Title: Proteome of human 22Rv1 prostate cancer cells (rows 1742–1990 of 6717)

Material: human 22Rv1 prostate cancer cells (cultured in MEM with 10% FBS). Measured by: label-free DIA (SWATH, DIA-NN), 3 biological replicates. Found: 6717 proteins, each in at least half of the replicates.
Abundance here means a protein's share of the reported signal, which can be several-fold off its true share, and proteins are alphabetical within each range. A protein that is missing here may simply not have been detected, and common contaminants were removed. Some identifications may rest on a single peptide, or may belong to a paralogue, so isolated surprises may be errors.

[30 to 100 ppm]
gene	name
AAAS	Aladin
ABCB7	Iron-sulfur clusters transporter ABCB7, mitochondrial
ABCF2	ATP-binding cassette sub-family F member 2
ABCF3	ATP-binding cassette sub-family F member 3
ACAD10	Acyl-CoA dehydrogenase family member 10
ACOT1	Acyl-coenzyme A thioesterase 1
ACOX1	Peroxisomal acyl-coenzyme A oxidase 1
ACSL1	Long-chain-fatty-acid--CoA ligase 1
ACSS2	Acetyl-coenzyme A synthetase, cytoplasmic
ADISSP	Adipose-secreted signaling protein
AGPAT1	1-acyl-sn-glycerol-3-phosphate acyltransferase alpha
AGPAT3	1-acyl-sn-glycerol-3-phosphate acyltransferase gamma
AIP	AH receptor-interacting protein
ALG8	Dolichyl pyrophosphate Glc1Man9GlcNAc2 alpha-1,3-glucosyltransferase
AP3B1	AP-3 complex subunit beta-1
AP3D1	AP-3 complex subunit delta-1
APOOL	MICOS complex subunit MIC27
APPL1	DCC-interacting protein 13-alpha
AQR	RNA helicase aquarius
ARF6	ADP-ribosylation factor 6
ARFIP1	Arfaptin-1
ARID2	AT-rich interactive domain-containing protein 2
ARL6IP5	PRA1 family protein 3
ARMC10	Armadillo repeat-containing protein 10
ATG3	Ubiquitin-like-conjugating enzyme ATG3
ATP2B1	Plasma membrane calcium-transporting ATPase 1
ATP5MC1/ATP5MC3/ATP5MC2	ATP synthase F(0) complex subunit C1, mitochondrial
ATP6AP1	V-type proton ATPase subunit S1
ATP6V1D	V-type proton ATPase subunit D
AUH	Methylglutaconyl-CoA hydratase, mitochondrial
BOLA1	BolA-like protein 1
BUD31	Protein BUD31 homolog
CAB39	Calcium-binding protein 39
CAMK2D	Calcium/calmodulin-dependent protein kinase type II subunit delta
CARS2	Probable cysteine--tRNA ligase, mitochondrial
CD81	CD81 antigen
CDIPT	CDP-diacylglycerol--inositol 3-phosphatidyltransferase
CHD4	Chromodomain-helicase-DNA-binding protein 4
CLPX	ATP-dependent clpX-like chaperone, mitochondrial
COA7	Cytochrome c oxidase assembly factor 7
CPNE1	Copine-1
CPSF3	Cleavage and polyadenylation specificity factor subunit 3
CRAT	Carnitine O-acetyltransferase
CSNK1A1	Casein kinase I isoform alpha
CTBP1	C-terminal-binding protein 1
CTBP2	C-terminal-binding protein 2
CTSZ	Cathepsin Z
CUL4B	Cullin-4B
CUTA	Protein CutA
CYFIP1	Cytoplasmic FMR1-interacting protein 1
DAP3	Small ribosomal subunit protein mS29
DAZAP1	DAZ-associated protein 1
DBNL	Drebrin-like protein
DBT	Lipoamide acyltransferase component of branched-chain alpha-keto acid dehydrogenase complex, mitochondrial
DCTN1	Dynactin subunit 1
DFFA	DNA fragmentation factor subunit alpha
DHPS	Deoxyhypusine synthase
DHX36	ATP-dependent DNA/RNA helicase DHX36
DIS3	Exosome complex exonuclease RRP44
DLG1	Disks large homolog 1
DNAJA2	DnaJ homolog subfamily A member 2
DRG1	Developmentally-regulated GTP-binding protein 1
DYNLRB1	Dynein light chain roadblock-type 1
EEA1	Early endosome antigen 1
EHD1	EH domain-containing protein 1
EIF3M	Eukaryotic translation initiation factor 3 subunit M
ELMOD2	ELMO domain-containing protein 2
EPCAM	Epithelial cell adhesion molecule
EPM2AIP1	EPM2A-interacting protein 1
EPS8L2	Epidermal growth factor receptor kinase substrate 8-like protein 2
ERI3	ERI1 exoribonuclease 3
ESRP1	Epithelial splicing regulatory protein 1
FADD	FAS-associated death domain protein
FAF2	FAS-associated factor 2
FAM50A	Protein FAM50A
FLII	Protein flightless-1 homolog
FLNA	Filamin-A
FMC1	Protein FMC1 homolog
FTL	Ferritin light chain
FXR2	RNA-binding protein FXR2
G3BP2	Ras GTPase-activating protein-binding protein 2
GAMT	Guanidinoacetate N-methyltransferase
GAR1	H/ACA ribonucleoprotein complex subunit 1
GDAP1	Ganglioside-induced differentiation-associated protein 1
GET4	Golgi to ER traffic protein 4 homolog
GPAA1	GPI-anchor transamidase component GPAA1
GRWD1	Glutamate-rich WD repeat-containing protein 1
GSTT1	Glutathione S-transferase theta-1
GYS1	Glycogen [starch] synthase, muscle
HARS2	Histidine--tRNA ligase, mitochondrial
HDGFL2	Hepatoma-derived growth factor-related protein 2
HNRNPH2	Heterogeneous nuclear ribonucleoprotein H2
HSD17B7	3-keto-steroid reductase/17-beta-hydroxysteroid dehydrogenase 7
HSD17B8	(3R)-3-hydroxyacyl-CoA dehydrogenase
HSDL2	Hydroxysteroid dehydrogenase-like protein 2
HSP90AB4P	Putative heat shock protein HSP 90-beta 4
HSPBP1	Hsp70-binding protein 1
HUWE1	E3 ubiquitin-protein ligase HUWE1
IBA57	Iron-sulfur cluster assembly factor IBA57, mitochondrial
IRF3	Interferon regulatory factor 3
IRGQ	Immunity-related GTPase family Q protein
IST1	IST1 homolog
ITPA	Inosine triphosphate pyrophosphatase
L2HGDH	L-2-hydroxyglutarate dehydrogenase, mitochondrial
LIG3	DNA ligase 3
LRRK1	Leucine-rich repeat serine/threonine-protein kinase 1
LSG1	Large subunit GTPase 1 homolog
LSM1	U6 snRNA-associated Sm-like protein LSm1
LYPLA2	Acyl-protein thioesterase 2
MAP2K7	Dual specificity mitogen-activated protein kinase kinase 7
MAPKAPK2	MAP kinase-activated protein kinase 2
MBLAC2	Acyl-coenzyme A thioesterase MBLAC2
METAP1	Methionine aminopeptidase 1
MIEN1	Migration and invasion enhancer 1
MIX23	Protein MIX23
MRI1	Methylthioribose-1-phosphate isomerase
MRPL14	Large ribosomal subunit protein uL14m
MRPL18	Large ribosomal subunit protein uL18m
MRPL27	Large ribosomal subunit protein bL27m
MRPL39	Large ribosomal subunit protein mL39
MRPL50	Large ribosomal subunit protein mL50
MRPL54	Large ribosomal subunit protein mL54
MRPS24	Small ribosomal subunit protein uS3m
MRPS25	Small ribosomal subunit protein mS25
MRPS28	Small ribosomal subunit protein bS1m
MRPS35	Small ribosomal subunit protein mS35
MRPS7	Small ribosomal subunit protein uS7m
MSN	Moesin
MSRB2	Methionine-R-sulfoxide reductase B2, mitochondrial
MT-CYB	Cytochrome b
MTHFD1L	Monofunctional C1-tetrahydrofolate synthase, mitochondrial
MTPAP	Poly(A) RNA polymerase, mitochondrial
MYG1	MYG1 exonuclease
MYH10	Myosin-10
MYO1D	Unconventional myosin-Id
NAA25	N-alpha-acetyltransferase 25, NatB auxiliary subunit
NAA50	N-alpha-acetyltransferase 50
NCKAP1	Nck-associated protein 1
NDUFAF2	NADH dehydrogenase [ubiquinone] 1 alpha subcomplex assembly factor 2
NDUFAF4	NADH dehydrogenase [ubiquinone] 1 alpha subcomplex assembly factor 4
NHP2	H/ACA ribonucleoprotein complex subunit 2
NIF3L1	NIF3-like protein 1
NLN	Neurolysin, mitochondrial
NMRAL1	NmrA-like family domain-containing protein 1
NOC3L	Nucleolar complex protein 3 homolog
NOP2	28S rRNA (cytosine(4447)-C(5))-methyltransferase
NQO2	Ribosyldihydronicotinamide dehydrogenase [quinone]
NRBP1	Nuclear receptor-binding protein
NRDC	Nardilysin
NT5DC2	5'-nucleotidase domain-containing protein 2
NUCB2	Nucleobindin-2
NUCKS1	Nuclear ubiquitous casein and cyclin-dependent kinase substrate 1
NUDCD2	NudC domain-containing protein 2
NUDT16	U8 snoRNA-decapping enzyme
NUP37	Nucleoporin Nup37
NUP50	Nuclear pore complex protein Nup50
NUP88	Nuclear pore complex protein Nup88
NXF1	Nuclear RNA export factor 1
OPA1	Dynamin-like GTPase OPA1, mitochondrial
OPLAH	5-oxoprolinase
OXSM	3-oxoacyl-[acyl-carrier-protein] synthase, mitochondrial
PACSIN2	Protein kinase C and casein kinase substrate in neurons protein 2
PAM16	Mitochondrial import inner membrane translocase subunit TIM16
PARN	Poly(A)-specific ribonuclease PARN
PDXDC1	Pyridoxal-dependent decarboxylase domain-containing protein 1
PFAS	Phosphoribosylformylglycinamidine synthase
PITHD1	PITH domain-containing protein 1
PKP3	Plakophilin-3
PLD3	5'-3' exonuclease PLD3
PMM2	Phosphomannomutase 2
POLR2B	DNA-directed RNA polymerase II subunit RPB2
POLR2H	DNA-directed RNA polymerases I, II, and III subunit RPABC3
POTEJ	POTE ankyrin domain family member J
PPP4C	Serine/threonine-protein phosphatase 4 catalytic subunit
PPP5C	Serine/threonine-protein phosphatase 5
PRXL2A	Peroxiredoxin-like 2A
PSMD9	26S proteasome non-ATPase regulatory subunit 9
PTCD3	Small ribosomal subunit protein mS39
PTPN23	Tyrosine-protein phosphatase non-receptor type 23
PXMP4	Peroxisomal membrane protein 4
PYGL	Glycogen phosphorylase, liver form
RAB3D	Ras-related protein Rab-3D
RABIF	Guanine nucleotide exchange factor MSS4
RABL3	Rab-like protein 3
RAP1B	Ras-related protein Rap-1b
RAP1GDS1	Rap1 GTPase-GDP dissociation stimulator 1
RBBP9	Serine hydrolase RBBP9
REEP5	Receptor expression-enhancing protein 5
RFT1	Man(5)GlcNAc(2)-PP-dolichol translocation protein RFT1
RNPS1	RNA-binding protein with serine-rich domain 1
RPS6KA1	Ribosomal protein S6 kinase alpha-1
RPS6KB1	Ribosomal protein S6 kinase beta-1
RRAGC	Ras-related GTP-binding protein C
RRP9	U3 small nucleolar RNA-interacting protein 2
S100A11	Protein S100-A11
SAP130	Histone deacetylase complex subunit SAP130
SAR1B	Small COPII coat GTPase SAR1B
SCD	Stearoyl-CoA desaturase
SDF2L1	Stromal cell-derived factor 2-like protein 1
SEC16A	Protein transport protein Sec16A
SEC62	Translocation protein SEC62
SEC63	Translocation protein SEC63 homolog
SEPTIN8	Septin-8
SEPTIN9	Septin-9
SLC12A7	Solute carrier family 12 member 7
SLC1A4	Neutral amino acid transporter A
SLC30A7	Zinc transporter 7
SLC4A2	Anion exchange protein 2
SMAP	Small acidic protein
SMARCE1	SWI/SNF-related matrix-associated actin-dependent regulator of chromatin subfamily E member 1
SMC4	Structural maintenance of chromosomes protein 4
SMS	Spermine synthase
SNRPC	U1 small nuclear ribonucleoprotein C
SNW1	SNW domain-containing protein 1
SPTAN1	Spectrin alpha chain, non-erythrocytic 1
SRP68	Signal recognition particle subunit SRP68
SRSF11	Serine/arginine-rich splicing factor 11
STX12	Syntaxin-12
SUPT6H	Transcription elongation factor SPT6
TBL1XR1	F-box-like/WD repeat-containing protein TBL1XR1
TCOF1	Treacle protein
TEX264	Testis-expressed protein 264
TGFB1	Transforming growth factor beta-1 proprotein
THOC3	THO complex subunit 3
THUMPD3	tRNA (guanine(6)-N(2))-methyltransferase THUMP3
TIMM13	Mitochondrial import inner membrane translocase subunit Tim13
TMEM160	Transmembrane protein 160
TMT1A	Thiol S-methyltransferase TMT1A
TNPO3	Transportin-3
TP53RK	EKC/KEOPS complex subunit TP53RK
TPMT	Thiopurine S-methyltransferase
TRAPPC1	Trafficking protein particle complex subunit 1
TRMT112	Multifunctional methyltransferase subunit TRM112-like protein
TSN	Translin
UBE2O	(E3-independent) E2 ubiquitin-conjugating enzyme
UBE2Z	Ubiquitin-conjugating enzyme E2 Z
UBE3A	Ubiquitin-protein ligase E3A
UBL5	Ubiquitin-like protein 5
UBLCP1	Ubiquitin-like domain-containing CTD phosphatase 1
UBQLN4	Ubiquilin-4
UBXN1	UBX domain-containing protein 1
UCHL3	Ubiquitin carboxyl-terminal hydrolase isozyme L3
UNC45A	Protein unc-45 homolog A
URGCP	Up-regulator of cell proliferation
WDR82	WD repeat-containing protein 82
YME1L1	ATP-dependent zinc metalloprotease YME1L1
YTHDF3	YTH domain-containing family protein 3
ZBTB10	Zinc finger and BTB domain-containing protein 10
ZC3H11A	Zinc finger CCCH domain-containing protein 11A